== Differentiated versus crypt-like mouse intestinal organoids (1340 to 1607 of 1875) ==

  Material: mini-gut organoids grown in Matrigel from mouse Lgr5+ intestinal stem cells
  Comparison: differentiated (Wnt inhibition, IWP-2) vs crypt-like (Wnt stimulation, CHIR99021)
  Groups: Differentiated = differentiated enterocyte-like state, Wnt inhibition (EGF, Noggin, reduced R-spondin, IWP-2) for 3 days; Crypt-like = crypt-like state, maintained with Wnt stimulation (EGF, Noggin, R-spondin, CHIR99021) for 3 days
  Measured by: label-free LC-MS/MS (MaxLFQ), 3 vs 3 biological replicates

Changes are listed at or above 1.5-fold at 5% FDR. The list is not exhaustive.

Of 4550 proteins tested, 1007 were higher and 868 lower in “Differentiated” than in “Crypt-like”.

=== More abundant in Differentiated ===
Atg3: 1.9-fold, 3/3 agree; Gpi: 1.9-fold, 3/3 agree; Vrk3: 1.9-fold, 3/3 agree; Gltp: 1.9-fold, 3/3 agree; Tradd: 1.9-fold, 3/3 agree; Tmem19: 1.9-fold, 3/3 agree; Adh5: 1.9-fold, 3/3 agree; Siae: 1.9-fold, 3/3 agree; Cant1: 1.9-fold, 3/3 agree; Smdt1: 1.9-fold, 3/3 agree; Xpnpep1: 1.9-fold, 3/3 agree; Rab27a: 1.9-fold, 3/3 agree; Chp1: 1.9-fold, 3/3 agree; Lancl1: 1.9-fold, 3/3 agree; Mapk3: 1.9-fold, 3/3 agree; Man2b2: 1.9-fold, 3/3 agree; Nipsnap3b: 1.9-fold, 3/3 agree; Amdhd2: 1.9-fold, 3/3 agree; Ptgr1: 1.9-fold, 3/3 agree; Pi4k2b: 1.9-fold, 3/3 agree; Map2k6: 1.9-fold, 3/3 agree; Gripap1: 1.9-fold, 3/3 agree; Golga3: 1.9-fold, 3/3 agree; Ndrg3: 1.9-fold, 3/3 agree; Atp1b1: 1.9-fold, 3/3 agree.
B2m: 1.9-fold, 3/3 agree; Lclat1: 1.9-fold, 3/3 agree; Nudt19: 1.9-fold, 3/3 agree; Arrdc1: 1.9-fold, 3/3 agree; Mterf2: 1.9-fold, 3/3 agree; Rabep2: 1.9-fold, 3/3 agree; Macrod1: 1.9-fold, 3/3 agree; Muc4: 1.9-fold, 3/3 agree; Acp6: 1.9-fold, 3/3 agree; Pex3: 1.8-fold, 3/3 agree; Uqcrb: 1.8-fold, 3/3 agree; Echdc1: 1.8-fold, 3/3 agree; Sri: 1.8-fold, 3/3 agree; Casp9: 1.8-fold, 3/3 agree; Camk2d: 1.8-fold, 3/3 agree; Pip4k2c: 1.8-fold, 3/3 agree; Samhd1: 1.8-fold, 3/3 agree; Alad: 1.8-fold, 3/3 agree; Ehd1: 1.8-fold, 3/3 agree; Tpmt: 1.8-fold, 3/3 agree; Pex19: 1.8-fold, 3/3 agree; Sdhb: 1.8-fold, 3/3 agree; Calm3/Calm2/Calm1: 1.8-fold, 3/3 agree; Ptgr3: 1.8-fold, 3/3 agree; Gpr39: 1.8-fold, 3/3 agree.
Optn: 1.8-fold, 3/3 agree; Gng12: 1.8-fold, 3/3 agree; Mtmr12: 1.8-fold, 3/3 agree; Ftl1: 1.8-fold, 3/3 agree; Hip1r: 1.8-fold, 3/3 agree; Ca13: 1.8-fold, 3/3 agree; Rdh14: 1.8-fold, 3/3 agree; Pld1: 1.8-fold, 3/3 agree; Mlx: 1.8-fold, 3/3 agree; Abhd6: 1.8-fold, 3/3 agree; Agpat1: 1.8-fold, 3/3 agree; Ap1b1: 1.8-fold, 3/3 agree; Txn: 1.8-fold, 3/3 agree; Ak3: 1.8-fold, 3/3 agree; Gvin1: 1.8-fold, 3/3 agree; Plpp2: 1.8-fold, 3/3 agree; Stat3: 1.8-fold, 3/3 agree; Ndufb5: 1.8-fold, 3/3 agree; Fut8: 1.8-fold, 3/3 agree; Selenot: 1.8-fold, 3/3 agree; Prkca: 1.8-fold, 3/3 agree; Selenof: 1.8-fold, 3/3 agree; Sgo1: 1.8-fold, 3/3 agree; Prkaca: 1.8-fold, 3/3 agree; Snap29: 1.8-fold, 3/3 agree.
Tom1l1: 1.8-fold, 3/3 agree; Mtnd4: 1.8-fold, 3/3 agree; Nudt12: 1.8-fold, 3/3 agree; Cutc: 1.8-fold, 3/3 agree; Sucla2: 1.8-fold, 3/3 agree; Bckdk: 1.8-fold, 3/3 agree; Cdc42bpb: 1.8-fold, 3/3 agree; Pfkp: 1.8-fold, 3/3 agree; Mon2: 1.8-fold, 3/3 agree; Rnf128: 1.8-fold, 3/3 agree; Slc46a1: 1.8-fold, 3/3 agree; Gstt2: 1.8-fold, 3/3 agree; Mpc1: 1.7-fold, 3/3 agree; Flad1: 1.7-fold, 3/3 agree; Afg2a: 1.7-fold, 3/3 agree; Pgrmc2: 1.7-fold, 3/3 agree; Pcbd1: 1.7-fold, 3/3 agree; Trim56: 1.7-fold, 3/3 agree; Lta4h: 1.7-fold, 3/3 agree; Tbc1d8b: 1.7-fold, 3/3 agree; Stk38: 1.7-fold, 3/3 agree; Ndufb8: 1.7-fold, 3/3 agree; Galk2: 1.7-fold, 3/3 agree; Hibch: 1.7-fold, 3/3 agree; Arf1/Arf3/Arf2: 1.7-fold, 3/3 agree.
Ndufb3: 1.7-fold, 3/3 agree; Sod2: 1.7-fold, 3/3 agree; Cpped1: 1.7-fold, 3/3 agree; Acox2: 1.7-fold, 3/3 agree; H6pd: 1.7-fold, 3/3 agree; Gale: 1.7-fold, 3/3 agree; Acsf2: 1.7-fold, 3/3 agree; Ndufa5: 1.7-fold, 3/3 agree; Gdi1: 1.7-fold, 3/3 agree; Atp5f1b: 1.7-fold, 3/3 agree; Arpc1a: 1.7-fold, 3/3 agree; Sdhd: 1.7-fold, 3/3 agree; Tmlhe: 1.7-fold, 3/3 agree; Nt5c3a: 1.7-fold, 3/3 agree; Fuca1: 1.7-fold, 3/3 agree; Ap1m2: 1.7-fold, 3/3 agree; Snapin: 1.7-fold, 3/3 agree; Uqcrc2: 1.7-fold, 3/3 agree; Dnm2: 1.7-fold, 3/3 agree; Scg2: 1.7-fold, 3/3 agree; Myo1d: 1.7-fold, 3/3 agree; Dctn6: 1.7-fold, 3/3 agree; Ldha: 1.7-fold, 3/3 agree; Tbc1d22a: 1.7-fold, 3/3 agree; Mapre2: 1.7-fold, 3/3 agree.
Myo18a: 1.7-fold, 3/3 agree; Pgd: 1.7-fold, 3/3 agree; Cast: 1.7-fold, 3/3 agree; Ezr: 1.7-fold, 3/3 agree; Pgm2: 1.7-fold, 3/3 agree; Mgat2: 1.7-fold, 3/3 agree; Serhl: 1.7-fold, 3/3 agree; Map2k3: 1.7-fold, 3/3 agree; Erlin2: 1.7-fold, 3/3 agree.

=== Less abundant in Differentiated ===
Npc2: 1.7-fold, 3/3 agree; Atrx: 1.7-fold, 3/3 agree; Bclaf1: 1.7-fold, 3/3 agree; Las1l: 1.7-fold, 3/3 agree; Dpf2: 1.7-fold, 3/3 agree; Map1s: 1.7-fold, 3/3 agree; Stk38l: 1.7-fold, 3/3 agree; Incenp: 1.7-fold, 3/3 agree; Elp2: 1.7-fold, 3/3 agree; Nmt2: 1.7-fold, 3/3 agree; Mta2: 1.7-fold, 3/3 agree; Gnpat: 1.7-fold, 3/3 agree; Nxf1: 1.7-fold, 3/3 agree; Tmsb4x: 1.7-fold, 3/3 agree; Cdc5l: 1.7-fold, 3/3 agree; Sorl1: 1.7-fold, 3/3 agree; Sf3a2: 1.7-fold, 3/3 agree; Tra2a: 1.7-fold, 3/3 agree; Nup88: 1.7-fold, 3/3 agree; Ssrp1: 1.6-fold, 3/3 agree; Hnrnpa3: 1.6-fold, 3/3 agree; Ddx17: 1.6-fold, 3/3 agree; Zc3h14: 1.6-fold, 3/3 agree; Edf1: 1.6-fold, 3/3 agree; Myo1c: 1.6-fold, 3/3 agree; Mrpl40: 1.6-fold, 3/3 agree; Luc7l: 1.6-fold, 3/3 agree; Prpf3: 1.6-fold, 3/3 agree; Bzw2: 1.6-fold, 3/3 agree.
Riox1: 1.6-fold, 3/3 agree; Polr1f: 1.6-fold, 3/3 agree; Rtn4: 1.6-fold, 3/3 agree; Pus7: 1.6-fold, 3/3 agree; Elavl1: 1.6-fold, 3/3 agree; Gng5: 1.6-fold, 3/3 agree; Romo1: 1.6-fold, 3/3 agree; Cox6a1: 1.6-fold, 3/3 agree; Clasp1: 1.6-fold, 3/3 agree; Rreb1: 1.6-fold, 3/3 agree; Gatad2a: 1.6-fold, 3/3 agree; Mbp: 1.6-fold, 2/2 agree; Armc10: 1.6-fold, 3/3 agree; Fbll1: 1.6-fold, 3/3 agree; Acot7: 1.6-fold, 3/3 agree; Xrcc5: 1.6-fold, 3/3 agree; Gnai3: 1.6-fold, 3/3 agree; Snw1: 1.6-fold, 3/3 agree; Rpl39: 1.6-fold, 3/3 agree; Ube2s: 1.6-fold, 3/3 agree; Btf3l4: 1.6-fold, 3/3 agree; Csde1: 1.6-fold, 3/3 agree; Isyna1: 1.6-fold, 3/3 agree; Cacybp: 1.6-fold, 3/3 agree; Chchd2: 1.6-fold, 3/3 agree; Sap130: 1.6-fold, 3/3 agree; Txlna: 1.6-fold, 3/3 agree; Safb2: 1.6-fold, 3/3 agree; Adpgk: 1.6-fold, 3/3 agree.
Tial1: 1.6-fold, 3/3 agree; Nol6: 1.6-fold, 3/3 agree; Eral1: 1.6-fold, 3/3 agree; Anapc5: 1.6-fold, 3/3 agree; Fip1l1: 1.6-fold, 3/3 agree; Ankrd17: 1.6-fold, 3/3 agree; Gar1: 1.6-fold, 3/3 agree; Alyref: 1.6-fold, 3/3 agree; Mat2a: 1.6-fold, 3/3 agree; Rpl30: 1.6-fold, 3/3 agree; Clcc1: 1.6-fold, 3/3 agree; Itgb1: 1.6-fold, 3/3 agree; Ints14: 1.6-fold, 3/3 agree; Slc16a3: 1.6-fold, 3/3 agree; Dhx36: 1.6-fold, 3/3 agree; Lgals9: 1.6-fold, 3/3 agree; Tcea1: 1.6-fold, 3/3 agree; Tomm34: 1.6-fold, 3/3 agree; Ssb: 1.6-fold, 3/3 agree; Grsf1: 1.6-fold, 3/3 agree; Trim33: 1.6-fold, 3/3 agree; Khdrbs1: 1.6-fold, 3/3 agree; Pbdc1: 1.6-fold, 3/3 agree; Cdk9: 1.6-fold, 3/3 agree; Xrn2: 1.6-fold, 3/3 agree; Acsm3: 1.6-fold, 3/3 agree; Chd4: 1.6-fold, 3/3 agree; Sfpq: 1.6-fold, 3/3 agree; Atp1b3: 1.6-fold, 3/3 agree.
Ptrh2: 1.6-fold, 3/3 agree; Cyp51a1: 1.6-fold, 3/3 agree; Polr1c: 1.6-fold, 3/3 agree; Larp1: 1.6-fold, 3/3 agree; Snrpd2: 1.6-fold, 3/3 agree; Defa29: 1.6-fold, 3/3 agree; Ruvbl1: 1.6-fold, 3/3 agree; Pnn: 1.6-fold, 3/3 agree; Sugp1: 1.6-fold, 3/3 agree; Ddx42: 1.6-fold, 3/3 agree; Hnrnpa1: 1.6-fold, 3/3 agree; Agpat5: 1.6-fold, 3/3 agree; Dnajc10: 1.6-fold, 3/3 agree; Npm3: 1.6-fold, 3/3 agree; Ddx41: 1.6-fold, 3/3 agree; Cdcp1: 1.6-fold, 3/3 agree; Nucks1: 1.6-fold, 3/3 agree; Nup188: 1.6-fold, 3/3 agree; Elp1: 1.6-fold, 3/3 agree; Rtf1: 1.6-fold, 3/3 agree; Phgdh: 1.6-fold, 3/3 agree; Ctcf: 1.6-fold, 3/3 agree; Lig3: 1.6-fold, 3/3 agree; Rbbp6: 1.6-fold, 3/3 agree; Srrm1: 1.6-fold, 3/3 agree; Safb: 1.6-fold, 3/3 agree; Mad1l1: 1.6-fold, 3/3 agree; Umps: 1.6-fold, 3/3 agree; Adgrg1: 1.6-fold, 3/3 agree.
Thumpd1: 1.6-fold, 3/3 agree; Gtf2f2: 1.6-fold, 3/3 agree; Tpm4: 1.6-fold, 3/3 agree; Osbpl8: 1.6-fold, 3/3 agree; Hnrnpu: 1.6-fold, 3/3 agree; Psmg1: 1.6-fold, 3/3 agree; Xrcc6: 1.6-fold, 3/3 agree; Ibtk: 1.6-fold, 2/2 agree; Iws1: 1.6-fold, 3/3 agree; Prrc2c: 1.5-fold, 3/3 agree; Prpf19: 1.5-fold, 3/3 agree; Jpt2: 1.5-fold, 3/3 agree; Dis3l2: 1.5-fold, 3/3 agree; G3bp2: 1.5-fold, 3/3 agree; Atxn2l: 1.5-fold, 3/3 agree; Arpp19: 1.5-fold, 3/3 agree; Sdr39u1: 1.5-fold, 3/3 agree; Rbm17: 1.5-fold, 3/3 agree.